**eEF1alpha1 (Elongation factor 1-alpha 1), Drosophila melanogaster**

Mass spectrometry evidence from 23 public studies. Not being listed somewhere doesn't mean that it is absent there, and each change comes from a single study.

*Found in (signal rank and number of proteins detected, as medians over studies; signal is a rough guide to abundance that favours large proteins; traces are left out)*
  S2R+ cells: no. 1 of 4200 (1 study)
  S2 cells (Drosophila melanogaster with Cricket paralysis virus): no. 2 of 1400 (1 study)
  S2 cells: no. 2 of 1400 (1 study)
  embryo: no. 4 of 1600 (1 study)
  testis: no. 8 of 5700 (1 study)
  prepupa: no. 16 of 6900 (1 study)
  preblastoderm embryo extract: no. 10 of 2500 (1 study)
  midgut: no. 16 of 1400 (2 studies, 6 to 25)
  head: no. 30 of 4600 (4 studies, 16 to 98)
  larva: no. 34 of 5100 (2 studies, 11 to 58)
  male accessory gland: no. 20 of 1500 (1 study)
  whole body: no. 37 of 3100 (3 studies, 28 to 130)
  flight muscle: no. 34 of 2200 (1 study)
  trachea: no. 31 of 700 (1 study)
  female reproductive tract: no. 180 of 1700 (1 study)

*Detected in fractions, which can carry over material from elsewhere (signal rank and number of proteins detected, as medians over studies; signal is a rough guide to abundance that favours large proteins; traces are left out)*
  L2-4 cells, soluble nuclear extract: no. 1 of 3800 (1 study)
  L2-4 cells, membranes: no. 6 of 3900 (1 study)
  L2-4 cells, chromatin: no. 7 of 3400 (1 study)
  embryo, nucleus: no. 8 of 3600 (1 study)
  L2-4 cells, cytoplasm: no. 9 of 3300 (1 study)
  L2-4 cells, final pellet: no. 12 of 3300 (1 study)
  ovarian somatic cells, chromatin: no. 7 of 690 (1 study)
  brain, mitochondria: no. 44 of 2000 (1 study)

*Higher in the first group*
  dissected guts of adult male Drosophila melanogaster; P. entomophila infection (16 h) vs uninfected: 1.9-fold (n=5)
  dissected guts of adult female Drosophila melanogaster; P. entomophila infection (16 h) vs uninfected: 2.4-fold (n=5)

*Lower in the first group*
  fat body of third instar Drosophila melanogaster larvae; POLγ exonuclease-deficient mtDNA mutator vs tamas wild-type control: 1.9-fold (n=4)

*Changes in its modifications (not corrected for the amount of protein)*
  K439 SUMOylation (diGly remnant on lysine) (P08736): ovaries of adult Drosophila melanogaster, Ni-affinity purified and K-GG enriched; 6xHis-SUMO-TR pull-down vs wild-type control pull-down: 620-fold higher (n=3)